## PHLPP2 – PH domain leucine-rich repeat-containing protein phosphatase 2, Homo sapiens [Q6ZVD8]

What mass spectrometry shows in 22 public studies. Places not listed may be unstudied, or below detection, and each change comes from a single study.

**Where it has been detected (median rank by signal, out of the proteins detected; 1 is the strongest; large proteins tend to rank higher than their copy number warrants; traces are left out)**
* Flp-In 293 cells — #4400 of 7700 (1 study)
* lymphoma cell lines — #5300 of 9100 (1 study)
* HCT116 cells — #6000 of 11000 (1 study)
* U2OS cells — #5800 of 8700 (1 study)
* prefrontal cortex — #5800 of 8500 (1 study)
* HEK293 cells — #7200 of 11000 (1 study)

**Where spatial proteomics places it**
* cytosol, including cytoskeleton — NCI-H322 cells
* cytosol — HEK293 cells

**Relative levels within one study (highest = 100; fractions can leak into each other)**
* BT-20 cells 100, HCC38 cells 82, MCF7 cells 56, MDA-MB-157 cells 54, down to T47D cells 42

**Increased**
* orthochromatic stage vs polychromatophilic stage — FACS-sorted erythroid cells from in vitro differentiation of human CD34+ hematopoietic stem and progenitor cells — 2-fold (n=4)
* MLN4924 (2 µM, 24 h) vs DMSO — human HEK293T cells — 1.6-fold (n=3)
* Ngn2-induced neurons (18 days) vs hiPSCs — human hiPSC-derived Ngn2-induced neurons vs human hiPSCs — 2.7-fold (n=2)

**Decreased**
* Torin vs DMSO — cultured human cells (FamC set) — 1.4-fold (n=4)
* 5 µM FRB44 vs untreated — patient-derived GNS166 glioma stem cells cultured as adherent neural stem cell cultures — 2.4-fold (n=4)
* 5 µM FRB56 vs untreated — patient-derived GNS166 glioma stem cells cultured as adherent neural stem cell cultures — 2.1-fold (n=4)
* DMAG-17 (3 days) vs untreated — proliferative early-passage human IMR90 lung fibroblasts — 3.1-fold (n=3)
* serum starvation (0.01% FBS, 1 day) vs complete medium — proliferative early-passage human IMR90 lung fibroblasts — 1.8-fold (n=3)
* hydrogen peroxide (2 h, lysed 24 h later) vs untreated — proliferative early-passage human IMR90 lung fibroblasts — 1.9-fold (n=3)
* day 1 vs day 0 of neuronal differentiation — H9 human embryonic stem cells differentiating into induced neurons by NGN2 induction — 1.5-fold (n=2)
* day 2 vs day 0 of neuronal differentiation — H9 human embryonic stem cells differentiating into induced neurons by NGN2 induction — 1.4-fold (n=2)
* day 6 vs day 0 of neuronal differentiation — H9 human embryonic stem cells differentiating into induced neurons by NGN2 induction — 1.3-fold (n=2)
* long-term estrogen deprivation vs parental regular medium — human MCF7 breast cancer cells — 1.9-fold (n=3)
* 5 uM brequinar (24 h) vs DMSO — human PaTu-8988T pancreatic cancer cells — 1.6-fold (n=3)
* differentiation for 10 days vs undifferentiated, wild type — human SH-SY5Y neuroblastoma cells — quantified only in WT undifferentiated (n=3)
* early-onset Alzheimer's disease vs age-matched cognitively unimpaired younger controls — post-mortem middle temporal lobe grey matter from human donors — 1.6-fold (n=11)

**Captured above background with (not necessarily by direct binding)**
* lysosomal APEX2 (LAMP1) vs cytosolic APEX2 (NES) — streptavidin pull-downs of APEX2-biotinylated proteins from human HEK293T cells — 4.7-fold (n=3)

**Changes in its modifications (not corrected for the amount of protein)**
* S1119 phosphorylation (Q6ZVD8): 10% serum (10 min) vs untreated — human cardiac myocytes (HCM) in culture — 3.6-fold lower (n=4)
* S1210 phosphorylation (Q6ZVD8): orthochromatic stage vs polychromatophilic stage — FACS-sorted erythroid cells from in vitro differentiation of human CD34+ hematopoietic stem and progenitor cells — 5.4-fold higher (n=4)
* S1241 phosphorylation (Q6ZVD8): vvDD-IL2 vaccinia virus infection vs mock — human PANC-1 pancreatic carcinoma cells — 1.3-fold lower (n=4)
* S1244 phosphorylation (Q6ZVD8): 10% serum (10 min) vs untreated — human HaCaT cells — 4.7-fold higher (n=4)
* S1244 phosphorylation (Q6ZVD8): 10% serum (10 min) vs untreated — human ML-1 cells — 1.6-fold lower (n=4)